groES (Co-chaperonin GroES), Pseudomonas aeruginosa

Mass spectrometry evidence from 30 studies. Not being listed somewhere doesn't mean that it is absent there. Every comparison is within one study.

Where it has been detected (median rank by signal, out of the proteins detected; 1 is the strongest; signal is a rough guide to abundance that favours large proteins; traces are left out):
intracellular in epithelial cells (Pseudomonas aeruginosa with Homo sapiens)	rank 16 of 4200 (1 study)
cultured cells	rank 15 of 2500 (20 studies, middle half 9 to 60)
cultured cells (Pseudomonas aeruginosa with Pseudomonas phage phiKZ)	rank 71 of 3000 (2 studies, 16 to 130)
cultured cells (Pseudomonas aeruginosa with Pseudomonas phage WCHPA-P1)	rank 260 of 3400 (1 study)
pellicle biofilm	rank 810 of 1800 (1 study)

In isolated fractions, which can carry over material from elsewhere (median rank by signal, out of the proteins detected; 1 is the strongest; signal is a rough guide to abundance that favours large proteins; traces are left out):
cultured cells, soluble fraction	rank 5 of 2200 (1 study)
cultured cells, membranes	rank 22 of 3600 (1 study)
cultured cells, culture medium	rank 98 of 520 (2 studies, 91 to 100)
cultured cells, extracellular vesicles	rank 310 of 1800 (1 study)
cultured cells, cell surface	rank 230 of 930 (1 study)

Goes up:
Pseudomonas aeruginosa cultured in LB medium to early stationary phase; oxaborole-resistant mutant 11 vs wild type: 1.5x (n=4)
Pseudomonas aeruginosa UCBPP-PA14 cells in MOPS minimal medium; nutrient-replete growth vs 48 h nitrogen starvation: 3.2x (n=4)

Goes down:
Pseudomonas aeruginosa clinical isolate LESB58 grown in cation-adjusted Mueller-Hinton broth; carbenicillin (4 h) vs untreated 4 h control: 1.6x (n=4)
Pseudomonas aeruginosa PA14 liquid cultures; 10 h vs 1 h of growth: 1.5x (n=4)

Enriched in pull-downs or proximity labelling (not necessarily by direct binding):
probe-labelled, biotin-enriched proteins from Pseudomonas aeruginosa PAO1 cells; heme probe IW02 vs DMSO: 3.7x (n=4)
streptavidin enrichments of D3 probe-labelled proteins from Pseudomonas aeruginosa PAO1 cells; 20 µM D3 probe enrichment vs DMSO: 2.4x (n=4)
streptavidin enrichments of D3 probe-labelled proteins from Pseudomonas aeruginosa PAO1 cells; 100 µM D3 probe enrichment vs DMSO: 2.1x (n=4)